## Serum acylcarnitines in adults with non-PSC cirrhosis compared with healthy living liver donors

Peripheral venous serum was collected during liver transplant surgery from adults with cirrhosis caused by chronic liver diseases other than primary sclerosing cholangitis. It was compared with serum taken during surgery from healthy living liver donors. A targeted panel measured free carnitine and acylcarnitines, the carnitine esters that carry fatty acids into mitochondria for oxidation and that build up in blood when that oxidation or their clearance is impaired.

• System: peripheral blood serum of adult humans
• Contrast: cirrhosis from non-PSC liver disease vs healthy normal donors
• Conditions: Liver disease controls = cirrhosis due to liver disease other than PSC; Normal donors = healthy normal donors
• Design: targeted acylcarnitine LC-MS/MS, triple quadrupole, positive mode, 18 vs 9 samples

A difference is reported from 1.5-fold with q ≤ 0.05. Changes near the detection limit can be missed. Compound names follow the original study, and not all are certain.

Of 11 compounds tested, 2 were higher and none lower in “Liver disease controls” than in “Normal donors”.

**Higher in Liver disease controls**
Name,Fold change,Same direction in
CAR 18:1,2.1-fold,18/18
CAR 2:0,2-fold,17/18

Acetylcarnitine and the long-chain oleoylcarnitine are about twice as high in cirrhosis, and free carnitine and the other acylcarnitines are not called changed. The values are shares of the measured panel rather than absolute concentrations, so a rise in one species shifts the shares of the others. Higher acylcarnitines fit with disturbed hepatic fatty acid oxidation, although reduced renal clearance in advanced liver disease could also contribute. The cirrhosis group mixes several underlying diseases, all at the stage of needing a transplant.